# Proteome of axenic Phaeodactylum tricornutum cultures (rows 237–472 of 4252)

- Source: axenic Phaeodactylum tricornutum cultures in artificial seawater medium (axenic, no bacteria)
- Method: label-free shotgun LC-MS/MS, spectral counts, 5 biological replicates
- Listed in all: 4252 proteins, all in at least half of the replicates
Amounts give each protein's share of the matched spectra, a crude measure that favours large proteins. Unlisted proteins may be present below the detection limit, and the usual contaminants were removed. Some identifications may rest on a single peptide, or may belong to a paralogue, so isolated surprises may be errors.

rank	gene or accession	protein name	abundance (%)
237	Phatr3_J49053.p1	Predicted protein {ECO:0000313	0.08
238	Phatr3_EG00416.p1	Fucoxanthin chlorophyll a/c protein, deviant {ECO:0000313	0.08
239	Phatr3_J43609.p1	Predicted protein {ECO:0000313	0.079
240	Phatr3_J46281.p1	Predicted protein {ECO:0000313	0.079
241	Phatr3_J35240.p1	Predicted protein {ECO:0000313	0.079
242	Phatr3_draftJ1648.p1	Predicted protein {ECO:0000313	0.079
243	Phatr3_J44618.p1	2-isopropylmalate synthase {ECO:0000313	0.079
244	6PGDH	6-phosphogluconate dehydrogenase, decarboxylating {ECO:0000256	0.079
245	Phatr3_J26921.p1	Beta chain succinyl-coa synthetase synthetase {ECO:0000313	0.079
246	Phatr3_J13895.p1	Predicted protein {ECO:0000313	0.078
247	SHMT2	Serine hydroxymethyltransferase {ECO:0000256	0.078
248	Phatr3_J25743.p1	Predicted protein {ECO:0000313	0.077
249	SQD1	UDP-sulfoquinovose synthase, plastid {ECO:0000313	0.077
250	Phatr3_J31919.p1	Predicted protein {ECO:0000313	0.077
251	LHCR4	Protein fucoxanthin chlorophyll a/c protein {ECO:0000313	0.077
252	Phatr3_J41686.p1	Predicted protein {ECO:0000313	0.077
253	Phatr3_J30660.p1	Predicted protein {ECO:0000313	0.077
254	Phatr3_J42434.p1	Predicted protein {ECO:0000313	0.076
255	Phatr3_J15211.p1	Predicted protein {ECO:0000313	0.076
256	Phatr3_J47943.p1	Predicted protein {ECO:0000313	0.076
257	Phatr3_EG02265.p1	Predicted protein {ECO:0000313	0.076
258	Phatr3_J17324.p1	40S ribosomal protein S4 {ECO:0000256	0.076
259	Phatr3_draftJ1626.p1	Predicted protein {ECO:0000313	0.075
260	MPDC	MPDC mevalonate diphosphate decarboxylase {ECO:0000313	0.075
261	PYC1	Precursor of carboxylase pyruvate carboxylase {ECO:0000313	0.075
262	Phatr3_EG02167.p1	Predicted protein {ECO:0000313	0.074
263	Phatr3_J26173.p1	Predicted protein {ECO:0000313	0.074
264	HEME_2	Uroporphyrinogen decarboxylase {ECO:0000256	0.074
265	MASP1	Mucin-associated surface protein {ECO:0000313	0.074
266	PDS1	Phytoene dehydrogenase {ECO:0000313	0.074
267	Phatr3_J37341.p1	Carboxy-lyase {ECO:0000313	0.073
268	psbV	Photosystem II extrinsic protein V	0.073
269	Phatr3_J49618.p1	Predicted protein {ECO:0000313	0.073
270	Phatr3_J48411.p1	Predicted protein {ECO:0000313	0.073
271	Phatr3_J26975.p1	Eukaryotic translation initiation factor 3 subunit B {ECO:0000256	0.073
272	Phatr3_J29174.p1	Importin subunit alpha {ECO:0000256	0.073
273	Phatr3_J42051.p1	Predicted protein {ECO:0000313	0.073
274	FBA4	Cytosolic aldolase {ECO:0000313	0.073
275	LHCR6	Protein fucoxanthin chlorophyll a/c protein {ECO:0000313	0.072
276	YP_874361.1	photosystem I protein F (chloroplast)	0.072
277	Phatr3_J23164.p1	Predicted protein {ECO:0000313	0.072
278	Phatr3_J23658.p1	Flavodoxin {ECO:0000313	0.072
279	Phatr3_EG02164.p1		0.072
280	LHCX3	Protein fucoxanthin chlorophyll a/c protein {ECO:0000313	0.072
281	Phatr3_J17671.p1	Predicted protein {ECO:0000313	0.072
282	Phatr3_J27166.p1	Predicted protein {ECO:0000313	0.071
283	Phatr3_J41702.p1	Predicted protein {ECO:0000313	0.071
284	RAB11	Predicted protein {ECO:0000313	0.071
285	Phatr3_J47905.p1	Predicted protein {ECO:0000313	0.071
286	Phatr3_J54983.p1	Nitrate reductase {ECO:0000256	0.071
287	Phatr3_J17545.p1	40S ribosomal protein S3a {ECO:0000256	0.07
288	UGDH1	UDP-glucose 6-dehydrogenase {ECO:0000256	0.07
289	Phatr3_J24886.p1	Predicted protein {ECO:0000313	0.07
290	Phatr3_J19805.p1	Predicted protein {ECO:0000313	0.07
291	Phatr3_J46098.p1	Predicted protein {ECO:0000313	0.07
292	Phatr3_J23547.p1	Predicted protein {ECO:0000313	0.07
293	Phatr3_J8269.p1	Predicted protein {ECO:0000313	0.07
294	CHK2	Predicted protein {ECO:0000313	0.07
295	Phatr3_J10209.p1		0.07
296	Phatr3_J34010.p1	Predicted protein {ECO:0000313	0.07
297	Phatr3_J522.p1		0.069
298	ARF1	Predicted protein {ECO:0000313	0.069
299	AROA	3-deoxy-7-phosphoheptulonate synthase {ECO:0000313	0.069
300	Phatr3_J9078.p1	Predicted protein {ECO:0000313	0.069
301	Phatr3_EG02599.p1	Predicted protein {ECO:0000313	0.069
302	Phatr3_J26176.p1	Predicted protein {ECO:0000313	0.069
303	Phatr3_J31433.p1	Predicted protein {ECO:0000313	0.069
304	Phatr3_J48094.p1	Predicted protein {ECO:0000313	0.069
305	Phatr3_J37959.p1	Predicted protein {ECO:0000313	0.069
306	Phatr3_EG01164.p1		0.068
307	Phatr3_EG02180.p1	Predicted protein {ECO:0000313	0.068
308	Phatr3_J29824.p1	Predicted protein {ECO:0000313	0.068
309	Phatr3_J50049.p1	Predicted protein {ECO:0000313	0.068
310	LHCR1	Protein fucoxanthin chlorophyll a/c protein {ECO:0000313	0.068
311	Phatr3_J8270.p1	Predicted protein {ECO:0000313	0.068
312	AP1ALPHA	Predicted protein {ECO:0000313	0.068
313	Phatr3_J24238.p1	Carbamate kinase {ECO:0000256	0.068
314	Phatr3_J50886.p1	Predicted protein {ECO:0000313	0.068
315	LHCR11	Protein fucoxanthin chl a/c protein {ECO:0000313	0.068
316	Phatr3_J29758.p1	Predicted protein {ECO:0000313	0.067
317	H2A-3A	Histone H2A {ECO:0000256	0.067
318	Phatr3_J17862.p1	Predicted protein {ECO:0000313	0.067
319	Phatr3_J13877.p1	Fucoxanthin chlorophyll a/c protein, deviant {ECO:0000313	0.067
320	Phatr3_J13358.p1	Cytochrome b6-f complex iron-sulfur subunit {ECO:0000256	0.067
321	YP_874420.1	iron-sulfur cluster formation ABC transporter ATP-binding subunit (chloroplast)	0.066
322	Phatr3_J42282.p1	Predicted protein {ECO:0000313	0.066
323	HUBA1	Ubiquitin-activating enzyme E1, protein 2 {ECO:0000313	0.066
324	Phatr3_J26970.p1	Predicted protein {ECO:0000313	0.066
325	ACS3	Long chain acyl-CoA synthetase {ECO:0000313	0.066
326	Phatr3_J47922.p1	Predicted protein {ECO:0000313	0.065
327	RAB1A	Predicted protein {ECO:0000313	0.065
328	RPE	Ribulose-phosphate 3-epimerase {ECO:0000256	0.065
329	PK3	Pyruvate kinase {ECO:0000256	0.065
330	PTAP1/2BETA	Predicted protein {ECO:0000313	0.064
331	Phatr3_J37658.p1	Predicted protein {ECO:0000313	0.064
332	CLPP	ATP-dependent Clp protease proteolytic subunit {ECO:0000256	0.064
333	Phatr3_J43169.p1	Predicted protein {ECO:0000313	0.064
334	Phatr3_J12989.p1	Predicted protein {ECO:0000313	0.064
335	Phatr3_J47152.p1	Predicted protein {ECO:0000313	0.064
336	Phatr3_J28222.p1	Transaldolase {ECO:0000256	0.063
337	Phatr3_J31906.p1	Aldehyde dehydrogenase {ECO:0000313	0.063
338	Phatr3_J49601.p1	Alanine glyoxylate aminotransferase {ECO:0000313	0.063
339	Phatr3_EG00330.p1		0.063
340	Phatr3_J43041.p1	Predicted protein {ECO:0000313	0.063
341	Phatr3_J43044.p1	Predicted protein {ECO:0000313	0.063
342	LHCR10	Protein fucoxanthin chlorophyll a/c protein {ECO:0000313	0.063
343	YP_874394.1	photosystem I ferredoxin-binding protein (chloroplast)	0.063
344	UBI3	Ubiquitin extension protein 3 {ECO:0000313	0.063
345	LHCF13	Protein fucoxanthin chlorophyll a/c protein {ECO:0000313	0.062
346	Phatr3_J17198.p1	Predicted protein {ECO:0000313	0.062
347	Phatr3_J27039.p1	Predicted protein {ECO:0000313	0.062
348	CRTISO5	CRTISO5 carotenoid isomerase 5,phytoene dehydrogenase-related protein {ECO:0000313	0.062
349	Phatr3_EG02641.p1	Predicted protein {ECO:0000313	0.062
350	Phatr3_J42590.p1	Predicted protein {ECO:0000313	0.062
351	Phatr3_J44054.p1	Predicted protein {ECO:0000313	0.062
352	Phatr3_EG02389.p1	Predicted protein {ECO:0000313	0.062
353	rps2	Small ribosomal subunit protein uS2c	0.062
354	Phatr3_J50525.p1	Predicted protein {ECO:0000313	0.062
355	Phatr3_J13424.p1	Predicted protein {ECO:0000313	0.062
356	ACL	Atp-citrate synthase {ECO:0000313	0.061
357	Phatr3_EG02298.p1		0.061
358	Phatr3_EG02242.p1	Predicted protein {ECO:0000313	0.061
359	Phatr3_J11673.p1	Predicted protein {ECO:0000313	0.061
360	Phatr3_J10757.p1	Predicted protein {ECO:0000313	0.061
361	GSR_2	Glutathione reductase {ECO:0000313	0.061
362	Phatr3_J54731.p1		0.061
363	Phatr3_J42754.p1	Predicted protein {ECO:0000313	0.061
364	Phatr3_J21116.p1	Predicted protein {ECO:0000313	0.061
365	Phatr3_J44596.p1	Predicted protein {ECO:0000313	0.061
366	PK1-2	Pyruvate kinase {ECO:0000256	0.061
367	Phatr3_EG02314.p1	Predicted protein {ECO:0000313	0.061
368	Phatr3_J17487.p1	Oxidoreductase {ECO:0000313	0.061
369	Phatr3_J18524.p1		0.061
370	Phatr3_J43152.p1	Peptidyl-prolyl cis-trans isomerase {ECO:0000256	0.06
371	Phatr3_J43944.p1	Predicted protein {ECO:0000313	0.06
372	Phatr3_J44510.p1	Predicted protein {ECO:0000313	0.06
373	Phatr3_J40430.p1	Dihydrolipoamide succinyltransferase {ECO:0000313	0.06
374	Phatr3_J45590.p1	Predicted protein {ECO:0000313	0.06
375	Phatr3_J50500.p1	Predicted protein {ECO:0000313	0.06
376	Phatr3_J13682.p1	Predicted protein {ECO:0000313	0.06
377	Phatr3_EG01869.p1		0.06
378	Phatr3_EG02226.p1	Predicted protein {ECO:0000313	0.06
379	Phatr3_J49964.p1	Predicted protein {ECO:0000313	0.059
380	Phatr3_J43725.p1	Predicted protein {ECO:0000313	0.059
381	Phatr3_J11174.p1	Predicted protein {ECO:0000313	0.059
382	Phatr3_J46133.p1	Predicted protein {ECO:0000313	0.059
383	ZEP3	Zeaxanthin epoxidase {ECO:0000313	0.059
384	Phatr3_J19901.p1	Predicted protein {ECO:0000313	0.059
385	SECA	Protein translocase subunit SecA {ECO:0000256	0.059
386	Phatr3_J45811.p1	Predicted protein {ECO:0000313	0.059
387	Phatr3_J28794.p1		0.059
388	Phatr3_J46608.p1	Predicted protein {ECO:0000313	0.059
389	OAT	Ornithine aminotransferase {ECO:0000313	0.059
390	Phatr3_EG01940.p1	Predicted protein {ECO:0000313	0.059
391	Phatr3_J13396.p1	Predicted protein {ECO:0000313	0.058
392	Phatr3_J12799.p1	Prohibitin-like protein {ECO:0000313	0.058
393	Phatr3_J40880.p1	Agmatinase {ECO:0000313	0.058
394	Phatr3_EG02660.p1	Predicted protein {ECO:0000313	0.058
395	Phatr3_EG02578.p1	Predicted protein {ECO:0000313	0.058
396	Phatr3_J43716.p1	Predicted protein {ECO:0000313	0.058
397	LHCR13	Protein fucoxanthin chlorophyll a/c protein {ECO:0000313	0.058
398	Phatr3_J47492.p1	Predicted protein {ECO:0000313	0.058
399	Phatr3_J40933.p1	ATP-dependent Clp protease proteolytic subunit {ECO:0000256	0.058
400	Phatr3_J48822.p1	Predicted protein {ECO:0000313	0.058
401	Phatr3_J47192.p1	Predicted protein {ECO:0000313	0.057
402	GLURS_2	Glutamyl-trna synthase {ECO:0000313	0.057
403	Phatr3_J47027.p1	Eukaryotic translation initiation factor 3 subunit M {ECO:0000256	0.057
404	Phatr3_EG02402.p1	Predicted protein {ECO:0000313	0.057
405	Phatr3_J51134.p1	Predicted protein {ECO:0000313	0.057
406	Phatr3_J44393.p1	Predicted protein {ECO:0000313	0.057
407	Phatr3_J43835.p1	Predicted protein {ECO:0000313	0.057
408	Phatr3_J4413.p1	Predicted protein {ECO:0000313	0.057
409	Phatr3_J26813.p1	Homoserine dehydrogenase {ECO:0000256	0.057
410	Phatr3_EG01923.p1	Lysine--tRNA ligase {ECO:0000256	0.057
411	LHCR14	Protein fucoxanthin chlorophyll a/c protein {ECO:0000313	0.057
412	psbD	Photosystem II D2 protein	0.057
413	Phatr3_J48938.p1	Predicted protein {ECO:0000313	0.057
414	Phatr3_draftJ1023.p1	Predicted protein {ECO:0000313	0.057
415	LHCF15	Protein fucoxanthin chlorophyll a/c protein {ECO:0000313	0.057
416	Phatr3_EG02248.p1	Predicted protein {ECO:0000313	0.057
417	Phatr3_J29736.p1	Predicted protein {ECO:0000313	0.057
418	AAT_2	Aspartate aminotransferase {ECO:0000256	0.056
419	LHCR3	Protein fucoxanthin chlorophyll a/c protein {ECO:0000313	0.056
420	Phatr3_J44547.p1	Predicted protein {ECO:0000313	0.056
421	FABD	Malonyl-CoA:ACP transacylase {ECO:0000313	0.056
422	Phatr3_J15619.p1	60S ribosomal protein L13 {ECO:0000256	0.056
423	Phatr3_J54197.p1	Predicted protein {ECO:0000313	0.056
424	Phatr3_J46937.p1	Predicted protein {ECO:0000313	0.056
425	Phatr3_J47657.p1	Predicted protein {ECO:0000313	0.056
426	Phatr3_J16962.p1	Predicted protein {ECO:0000313	0.056
427	Phatr3_EG02310.p1	Tyrosine--tRNA ligase {ECO:0000256	0.055
428	Phatr3_J23850.p1		0.055
429	Phatr3_J25375.p1	Predicted protein {ECO:0000313	0.055
430	FABG	3-oxoacyl-	0.055
431	Phatr3_J46547.p1	Predicted protein {ECO:0000313	0.055
432	PDHB1	Precursor of dehydrogenase pyruvate dehydrogenase E1 component beta subunit {ECO:0000313	0.055
433	Phatr3_EG02464.p1	Predicted protein {ECO:0000313	0.055
434	Phatr3_J50019.p1	Predicted protein {ECO:0000313	0.055
435	PK2	Pyruvate kinase {ECO:0000256	0.055
436	Phatr3_EG01455.p1		0.055
437	Phatr3_EG01883.p1		0.054
438	Phatr3_J46188.p1		0.054
439	Phatr3_J29711.p1	Predicted protein {ECO:0000313	0.054
440	Phatr3_J44924.p1	Predicted protein {ECO:0000313	0.054
441	Phatr3_J49634.p1	Predicted protein {ECO:0000313	0.054
442	psaL	Photosystem I reaction center subunit XI	0.054
443	SUFD	FeS assembly protein suf {ECO:0000313	0.054
444	COPBETA	Coatomer subunit beta {ECO:0000256	0.054
445	Phatr3_J17238.p1	Anthranilate synthase {ECO:0000313	0.054
446	Phatr3_J13088.p1	Predicted protein {ECO:0000313	0.054
447	Phatr3_J33017.p1	Predicted protein {ECO:0000313	0.054
448	DHLTA_1	Dihydrolipoamide acetyltransferase {ECO:0000313	0.053
449	Phatr3_J2097.p1	Predicted protein {ECO:0000313	0.053
450	YP_874442.1	hypothetical protein PhtrCp085 (chloroplast)	0.053
451	TIC22	Tic22 protein {ECO:0000313	0.053
452	Phatr3_EG02404.p1	Predicted protein {ECO:0000313	0.053
453	Phatr3_EG02148.p1		0.053
454	Phatr3_J16944.p1	Predicted protein {ECO:0000313	0.053
455	Phatr3_J22774.p1	Predicted protein {ECO:0000313	0.053
456	Phatr3_J42836.p1	Predicted protein {ECO:0000313	0.053
457	Phatr3_J18458.p1	Peptidyl-prolyl cis-trans isomerase {ECO:0000256	0.052
458	Phatr3_J45679.p1	Predicted protein {ECO:0000313	0.052
459	Phatr3_EG02515.p1	Predicted protein {ECO:0000313	0.052
460	PK5	Pyruvate kinase {ECO:0000256	0.052
461	GRPE	GrpE protein, HSP90 cofactor, chloroplast targeted {ECO:0000313	0.052
462	Phatr3_J1155.p1	Predicted protein {ECO:0000313	0.052
463	Phatr3_J47103.p1	Predicted protein {ECO:0000313	0.052
464	Phatr3_J24161.p1	Predicted protein {ECO:0000313	0.052
465	Phatr3_J21592.p1	Diaminopimelate decarboxylase {ECO:0000313	0.052
466	HELICASE_5	Predicted protein {ECO:0000313	0.052
467	KCT3	Beta-ketoacyl-CoA thiolase {ECO:0000313	0.052
468	Phatr3_EG02189.p1		0.051
469	Phatr3_J45591.p1	Predicted protein {ECO:0000313	0.051
470	Phatr3_J8230.p1	Predicted protein {ECO:0000313	0.051
471	Phatr3_EG00931.p1		0.051
472	Phatr3_J45935.p1	Predicted protein {ECO:0000313	0.051